# Proteins of extracellular vesicles released by Streptococcus pneumoniae D39 (rows 1–221 of 665)

Streptococcus pneumoniae strain D39 (capsular serotype 2) was grown in Todd-Hewitt broth with yeast extract to late exponential phase. Vesicles were taken from the filtered culture supernatant, concentrated by ultrafiltration and purified on an iodixanol (OptiPrep) density gradient. Gram-positive bacteria such as the pneumococcus shed membrane vesicles from their cytoplasmic membrane, and these can carry surface and cytoplasmic proteins into host cells. The study's interest includes StkP, a eukaryotic-type serine/threonine kinase of the pneumococcus that it proposes as an activator of autophagy in lung epithelial cells.

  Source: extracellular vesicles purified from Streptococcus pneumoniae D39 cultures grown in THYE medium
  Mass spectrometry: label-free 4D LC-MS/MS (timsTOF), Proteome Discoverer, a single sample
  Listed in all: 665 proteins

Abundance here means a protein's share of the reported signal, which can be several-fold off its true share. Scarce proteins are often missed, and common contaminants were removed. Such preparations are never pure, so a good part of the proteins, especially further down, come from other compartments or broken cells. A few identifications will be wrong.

rank	symbol	accession	description	abundance (ppm)
1	malX	A0A0H2ZQ87	Maltodextrin-binding protein	84000
2	SPD_0739	A0A0H2ZR79	Putative membrane lipoprotein TmpC	75000
3	prsA	Q04KU8	Foldase protein PrsA	52000
4	lytC	A0A0H2ZNC0	1,4-beta-N-acetylmuramidase, putative	46000
5	amiA	A0A0H2ZLE0	Oligopeptide ABC transporter, oligopeptide-binding protein AmiA	34000
6	SPD_0150	A0A0H2ZR50	ABC transporter, substrate-binding protein	34000
7	rpsB	Q04HW3	Small ribosomal subunit protein uS2	29000
8	cbpA	A0A0H2ZLS0	Choline binding protein A	24000
9	pspA	A0A0H2ZMX6	Pneumococcal surface protein A	23000
10	SPD_0915	A0A0H2ZRN8	Iron-compound ABC transporter, iron compound-binding protein	18000
11	SPD_1226	A0A0H2ZQB5	Amino acid ABC transporter, amino acid-binding protein	15000
12	mltG	A0A0H2ZLQ1	Endolytic murein transglycosylase	13000
13	atpA	Q04HT7	ATP synthase subunit alpha	13000
14	pbp1A	A0A0H2ZPH2	Penicillin-binding protein 1A	13000
15	tuf	Q04N79	Elongation factor Tu	9700
16	SPD_1463	A0A0H2ZNT6	ABC transporter, substrate binding lipoprotein	9400
17	rplP	Q04MM9	Large ribosomal subunit protein uL16	9300
18	cshA	A0A0H2ZMU0	DEAD-box ATP-dependent RNA helicase CshA	9200
19	aliA	A0A0H2ZNQ3	Oligopeptide ABC transporter, oligopeptide-binding protein AliA	9000
20	eno	Q04KG2	Enolase	8800
21	SPD_1984	A0A0H2ZQC2	Hypersensitive-induced reaction protein 4	8700
22	SPD_1409	A0A0H2ZMS4	Sugar ABC transporter, ATP-binding protein	8500
23	aatB	A0A0H2ZLG0	Amino acid ABC transporter, amino acid-binding protein	8400
24	ftsH	A0A0H2ZMA2	ATP-dependent zinc metalloprotease FtsH	8400
25	SPD_1098	A0A0H2ZPN9	Amino acid ABC transporter, amino acid-binding protein/permease protein	8200
26	SPD_0179	A0A0H2ZMJ7	Lipoprotein, putative	7700
27	gap	A0A0H2ZNS0	Glyceraldehyde-3-phosphate dehydrogenase	7000
28	SPD_2025	A0A0H2ZPB2	ABC transporter, substrate-binding protein, putative	7000
29	SPD_0773	A0A0H2ZN94	PTS system, fructose specific IIABC components	6700
30	atpD	Q04HT9	ATP synthase subunit beta	6700
31	secA	Q04J70	Protein translocase subunit SecA	6500
32	cps2C	Q9ZII7	Capsular polysaccharide biosynthesis protein CpsC	6500
33	SPD_0672	A0A0H2ZR80	Peptidyl-prolyl cis-trans isomerase	6400
34	SPD_1170	A0A0H2ZM44	Oligopeptide ABC transporter,oligopeptide-binding protein	5900
35	SPD_0151	A0A0H2ZPC6	Lipoprotein	5700
36	cps2N	Q04MA3	dTDP-glucose 4,6-dehydratase	5700
37	livJ	A0A0H2ZLW7	Branched-chain amino acid ABC transporter, amino acid-binding protein	5400
38	manL	A0A0H2ZLY8	PTS system mannose-specific EIIAB component	5300
39	SPD_0549	A0A0H2ZP28	Lipoprotein, putative	4900
40	amiC	A0A0H2ZRM1	Oligopeptide ABC transporter, permease protein AmiC	4900
41	SPD_1532	A0A0H2ZRJ4	PTS system IIABC components	4700
42	rpoC	Q04IK7	DNA-directed RNA polymerase subunit beta'	4700
43	stkP	Q04J43	Serine/threonine-protein kinase StkP	4500
44	SPD_1229	A0A0H2ZNE6	Phosphate ABC transporter, ATP-binding protein, putative	4500
45	SPD_0262	A0A0H2ZQN6	PTS system, mannose/fructose/sorbose family protein, IID component	4300
46	cbpE	A0A0H2ZNT8	Choline binding protein E	4300
47	dacC	A0A0H2ZQ17	Serine-type D-Ala-D-Ala carboxypeptidase	4200
48	ffh	A0A0H2ZM11	Signal recognition particle protein	4200
49	SPD_1197	A0A0H2ZNC6	Prephenate dehydratase	4100
50	cps2I	Q9ZII0	Cps2I	4000
51	amiE	A0A0H2ZMH2	Oligopeptide ABC transporter, ATP-binding protein AmiE	3900
52	cps2T	Q9ZII4	Cps2T	3900
53	ezrA	Q04L94	Septation ring formation regulator EzrA	3800
54	lytB	A0A0H2ZR63	Endo-beta-N-acetylglucosaminidase, putative	3600
55	SPD_1495	A0A0H2ZL68	Sugar ABC transporter, sugar-binding protein	3500
56	SPD_1765	A0A0H2ZNY4	Endopeptidase La	3400
57	SPD_1232	A0A0H2ZRH2	Phosphate-binding protein	3300
58	pgdA	A0A0H2ZN69	Peptidoglycan GlcNAc deacetylase	3100
59	rpsC	Q04MN0	Small ribosomal subunit protein uS3	3100
60	atpF	Q04HT5	ATP synthase subunit b	3000
61	eep	A0A0H2ZMH0	Zinc metalloprotease	3000
62	SPD_1664	A0A0H2ZRL6	PTS system, trehalose-specific IIABC components	3000
63	SPD_0590	A0A0H2ZLF6	Rhodanese-like domain	3000
64	rpsD	Q04MZ3	Small ribosomal subunit protein uS4	3000
65	psaB	A0A0H2ZNF3	Manganese ABC transporter, ATP-binding protein	2900
66	SPD_1320	A0A0H2ZLY2	Glycerol uptake facilitator protein, putative	2900
67	ftsA	A0A0H2ZPT5	Cell division protein FtsA	2900
68	SPD_2068	A0A0H2ZQD7	Serine protease	2900
69	pbp2a	A0A0H2ZMF9	Penicillin-binding protein 2a	2800
70	aliB	A0A0H2ZNJ1	Oligopeptide ABC transporter, oligopeptide-binding protein AliB	2800
71	SPD_0740	A0A0H2ZMV7	Sugar ABC transporter, ATP-binding protein	2800
72	spxB	A0A0H2ZP58	Pyruvate oxidase	2700
73	SPD_1662	Q04IS6	UPF0154 protein SPD_1662	2700
74	yidC	A0A0H2ZRG2	Membrane protein insertase YidC	2700
75	divIVA	A0A0H2ZM91	Cell division protein DivIVA	2700
76	amiF	A0A0H2ZQ26	Oligopeptide ABC transporter, ATP-binding protein AmiF	2700
77	rpoB	Q04IK6	DNA-directed RNA polymerase subunit beta	2700
78	SPD_1099	A0A0H2ZPL5	Amino acid ABC transporter, ATP-binding protein	2600
79	SPD_1227	A0A0H2ZMB2	Phosphate-specific transport system accessory protein PhoU	2600
80	pbpX	A0A0H2ZRH4	Penicillin-binding protein 2X	2600
81	SPD_0412	A0A0H2ZNS9	Amino acid ABC transporter, amino acid-binding protein/permease protein	2500
82	lepB	A0A0H2ZLR8	Signal peptidase I	2500
83	SPD_1228	A0A0H2ZNE8	Phosphate ABC transporter, ATP-binding protein, putative	2400
84	cps2D	Q9ZII6	Tyrosine-protein kinase CpsD	2400
85	SPD_0579	A0A0H2ZNY8	Pneumococcal surface protein, putative	2400
86	asnA	Q04IJ8	Aspartate--ammonia ligase	2200
87	SPD_0077	A0A0H2ZNB5	Potassium uptake protein, Trk family protein	2200
88	pfkA	Q04L24	ATP-dependent 6-phosphofructokinase	2200
89	recA	Q04IM6	Protein RecA	2100
90	SPD_0411	A0A0H2ZQG0	Amino acid ABC transporter, ATP-binding protein	2100
91	cps2A	Q9ZII9	Cps2A	2100
92	atpG	Q04HT8	ATP synthase gamma chain	2100
93	lmb	A0A0H2ZN35	Adhesion lipoprotein	2000
94	srtA	A0A0H2ZM58	Sortase	2000
95	adhE	A0A0H2ZM56	Aldehyde-alcohol dehydrogenase	1900
96	cshB	A0A0H2ZPR8	DEAD-box ATP-dependent RNA helicase CshB	1900
97	capD	A0A0H2ZRZ4	Capsular polysaccharide biosynthesis protein	1900
98	adcA	A0A0H2ZNU5	Zinc ABC transporter, zinc-binding lipoprotein	1800
99	zmpB	A0A0H2ZN64	Zinc metalloprotease ZmpB	1800
100	ppc	Q04KL8	Phosphoenolpyruvate carboxylase	1700
101	SPD_0646	A0A0H2ZPL7	Fatty-acid binding protein	1600
102	dnaK	Q04LY0	Chaperone protein DnaK	1600
103	SPD_0913	A0A0H2ZPS2	Extracellular protein	1600
104	SPD_1436	A0A0H2ZMK6	Cation-transporting ATPase, E1-E2 family protein	1600
105	rplL	Q04JZ4	Large ribosomal subunit protein bL12	1600
106	pyrR	Q04K45	Bifunctional protein PyrR	1500
107	rpsH	Q04MM2	Small ribosomal subunit protein uS8	1500
108	rpsL	Q04MH9	Small ribosomal subunit protein uS12	1500
109	rplS	Q04K32	Large ribosomal subunit protein bL19	1500
110	cps2F	A0A0H2ZPF7	Glycosyl transferase, group 2 family protein	1500
111	exp5	A0A0H2ZQ94	PTS system, IIABC components	1500
112	psr	A0A0H2ZMX3	Psr protein	1500
113	SPD_0403	A0A0H2ZQS9	DhaL domain-containing protein	1400
114	yajC-2	A0A0H2ZP20	Preprotein translocase, YajC subunit	1400
115	SPD_0686	A0A0H2ZLT7	Efflux transporter, RND family protein, MFP subunit	1400
116	SPD_1429	A0A0H2ZPH5	30S ribosomal protein S15	1300
117	SPD_0554	A0A0H2ZNT7	ABC transporter, ATP-binding protein	1300
118	prtA	A0A0H2ZRA8	Cell wall-associated serine protease PrtA	1300
119	SPD_0582	A0A0H2ZMX2	DUF3042 domain-containing protein	1300
120	rpsA	A0A0H2ZLT2	Ribosomal protein S1	1300
121	lytA	A0A0H2ZPA7	Autolysin/N-acetylmuramoyl-L-alanine amidase	1300
122	SPD_0610	A0A0H2ZP19	Secreted protein	1300
123	cps2K	Q9ZIH8	UDP-glucose 6-dehydrogenase	1300
124	pbp1B	A0A0H2ZPW7	Penicillin-binding protein 1B	1300
125	SPD_1383	A0A0H2ZP05	Cation-transporting ATPase, E1-E2 family protein	1200
126	murA-2	A0A0H2ZQS7	UDP-N-acetylglucosamine 1-carboxyvinyltransferase	1200
127	egtUBC	A0A0H2ZQB9	Ergothioneine transporter EgtUBC	1200
128	gpsB	Q04M95	Cell cycle protein GpsB	1200
129	SPD_1928	A0A0H2ZMP5	YtxH domain-containing protein	1200
130	rny	Q04J36	Ribonuclease Y	1200
131	SPD_0153	A0A0H2ZNA0	ABC transporter, ATP-binding protein	1100
132	walK	A0A0H2ZNH9	Sensor histidine protein kinase/phosphatase WalK	1100
133	SPD_1621	A0A0H2ZMX7	ABC transporter, ATP-binding/permease protein	1100
134	SPD_1741	A0A0H2ZNL9	Transcriptional regulator, putative	1100
135	SPD_0954	A0A0H2ZRK0	ABC transporter substrate binding protein	1100
136	SPD_1380	A0A0H2ZR55	Cell shape-determining protein	1100
137	accA	Q04M48	Acetyl-coenzyme A carboxylase carboxyl transferase subunit alpha	1100
138	SPD_1525	A0A0H2ZN68	ABC transporter, ATP-binding protein	1100
139	amiD	A0A0H2ZPJ1	Oligopeptide ABC transporter, permease protein AmiD	1100
140	rpoA	Q04ML1	DNA-directed RNA polymerase subunit alpha	1100
141	egtUA	A0A0H2ZLL3	Probable ergothioneine transport ATP-binding protein EgtUA	1000
142	fusA	Q04MH7	Elongation factor G	1000
143	rpsE	Q04ML9	Small ribosomal subunit protein uS5	1000
144	mreC	A0A0H2ZP55	Cell shape-determining protein MreC	1000
145	SPD_1167	A0A0H2ZN10	ABC transporter, ATP-binding protein	990
146	SPD_1289	A0A0H2ZQE6	Amino acid ABC transporter, ATP-binding protein	990
147	ftsZ	A0A0H2ZNE0	Cell division protein FtsZ	990
148	ftsE	A0A0H2ZM82	Cell division ATP-binding protein FtsE	970
149	gapN	A0A0H2ZNN4	Glyceraldehyde-3-phosphate dehydrogenase, NADP-dependent	960
150	penA	A0A0H2ZQ75	Penicillin-binding protein 2B	950
151	rafE	A0A0H2ZPT8	Sugar ABC transporter, sugar-binding protein	940
152	pgm	A0A0H2ZN08	Phosphoglucomutase/phosphomannomutase family protein	940
153	SPD_0720	A0A0H2ZN99	Amino acid ABC transporter, ATP-binding protein	920
154	licD2	A0A0H2ZMN9	Phosphotransferase LicD2	900
155	rplJ	Q04JZ3	Large ribosomal subunit protein uL10	890
156	SPD_1729	A0A0H2ZND7	DUF4231 domain-containing protein	880
157	SPD_0186	A0A0H2ZMA6	Competence-induced protein Ccs4	870
158	pyk	A0A0H2ZQE0	Pyruvate kinase	870
159	rplB	Q04MN3	Large ribosomal subunit protein uL2	870
160	SPD_1590	A0A0H2ZNN3	General stress protein 24, putative	860
161	murT	A0A0H2ZQ14	Lipid II isoglutaminyl synthase (glutamine-hydrolyzing) subunit MurT	860
162	cps2E	Q9ZII5	Cps2E	860
163	SPD_1962	A0A0H2ZQD8	PHB domain-containing protein	850
164	SPD_1242	A0A0H2ZLW8	General stress protein	850
165	purA	Q04N48	Adenylosuccinate synthetase	790
166	SPD_0792	A0A0H2ZNX7	Lipoprotein, putative	790
167	plsX	Q04N31	Phosphate acyltransferase	790
168	SPD_1437	A0A0H2ZM31	Acyltransferase domain protein	780
169	SPD_1762	A0A0H2ZNQ9	DNA-entry nuclease	770
170	livF	A0A0H2ZPS6	Branched-chain amino acid ABC transporter, ATP-binding protein	750
171	SPD_1609	A0A0H2ZL87	ABC transporter, substrate-binding protein	740
172	mapZ	A0A0H2ZPG7	Mid-cell-anchored protein Z	730
173	rpsG	Q04MH8	Small ribosomal subunit protein uS7	730
174	rplA	Q04LP6	Large ribosomal subunit protein uL1	720
175	rpsM	Q04ML3	Small ribosomal subunit protein uS13	710
176	ftsX	Q04LE4	Cell division protein FtsX	700
177	SPD_0464	A0A0H2ZMK7	ABC transporter, ATP-binding protein	690
178	cps2G	A0A0H2ZQD3	Glycosyl transferase, group 1 family protein	680
179	SPD_0680	A0A0H2ZMP4	ATP-cone domain-containing protein	670
180	rex	Q04KJ6	Redox-sensing transcriptional repressor Rex	670
181	SPD_0184	A0A0H2ZMT9	Lipoprotein, putative	650
182	glnA	A0A0H2ZNI4	Glutamine synthetase I alpha	650
183	pyrG	A0A0H2ZM98	CTP synthase	640
184	SPD_0094	A0A0H2ZLW1	DUF4097 domain-containing protein	640
185	SPD_0774	A0A0H2ZQ12	DNA translocase FtsK	630
186	SPD_1391	A0A0H2ZR21	YbbR-like lipoprotein, putative	630
187	phtD	A0A0H2ZP82	Pneumococcal histidine triad protein D	620
188	manM	A0A0H2ZNJ8	PTS system, mannose-specific IIC component	610
189	rplD	Q04MN5	Large ribosomal subunit protein uL4	610
190	ldh	Q04K99	L-lactate dehydrogenase	600
191	rplM	A0A0H2ZMT8	50S ribosomal protein L13	590
192	SPD_1402	A0A0H2ZMB7	Non-heme iron-containing ferritin	590
193	SPD_1528	A0A0H2ZP37	ABC transporter, ATP-binding protein	590
194	atpH	Q04HT6	ATP synthase subunit delta	580
195	fabK	A0A0H2ZNM6	Trans-2-enoyl-ACP reductase II	580
196	SPD_1778	A0A0H2ZQA2	Competence-induced protein Ccs50	560
197	codY	Q04JG7	Global transcriptional regulator CodY	550
198	atpC	Q04N64	ATP synthase epsilon chain	540
199	fabF	A0A0H2ZMK1	3-oxoacyl-[acyl-carrier-protein] synthase 2	540
200	alaS	Q04JW5	Alanine--tRNA ligase	530
201	proS	Q04MI4	Proline--tRNA ligase	530
202	SPD_1902	A0A0H2ZRX9	ABC transporter, ATP-binding/permease protein	520
203	galU	A0A0H2ZMV4	UTP--glucose-1-phosphate uridylyltransferase	510
204	rplW	Q04MN4	Large ribosomal subunit protein uL23	510
205	SPD_1588	A0A0H2ZMQ5	Alkaline shock response membrane anchor protein AmaP	510
206	fba	A0A0H2ZNC5	Fructose-1,6-bisphosphate aldolase, class II	500
207	SPD_0434	A0A0H2ZPL1	ABC transporter, ATP-binding protein	500
208	SPD_2032	A0A0H2ZQZ4	Cyclic-di-AMP phosphodiesterase	500
209	SPD_0414	A0A0H2ZNN9	Membrane protein, putative	490
210	SPD_1350	A0A0H2ZMG8	Cystathionine gamma-synthase	490
211	SPD_0540	A0A0H2ZR83	Amino acid ABC transporter, amino acid-binding protein, putative	470
212	rpsJ	Q04MN7	Small ribosomal subunit protein uS10	470
213	rnj	A0A0H2ZMS9	Ribonuclease J	460
214	SPD_1199	A0A0H2ZQJ6	Glycosyl transferase, group 2 family protein	460
215	SPD_0174	A0A0H2ZPN0	Membrnae protein, putative	460
216	SPD_2016	A0A0H2ZPX5	tRNA-dihydrouridine synthase	450
217	scrR	A0A0H2ZNG0	Sucrose operon repressor	440
218	nrdD	A0A0H2ZR20	Anaerobic ribonucleoside-triphosphate reductase	440
219	groEL	Q04IQ3	Chaperonin GroEL	440
220	upp	A0A0H2ZM67	Uracil phosphoribosyltransferase	430
221	prs2	A0A0H2ZRD4	Putative ribose-phosphate pyrophosphokinase	430

Most of the leading proteins are membrane-anchored lipoproteins, chiefly substrate-binding proteins of ABC transporters (MalX, AmiA, AliA) and TmpC, together with the PrsA foldase and surface proteins held by choline binding, such as LytC, CbpA and PspA. This fits vesicles budded from the cytoplasmic membrane. Cytoplasmic proteins such as elongation factor Tu, enolase, glyceraldehyde-3-phosphate dehydrogenase and ribosomal proteins are also present, and the kinase StkP is detected. Values are each protein's share of the total measured intensity in the sample, not absolute amounts.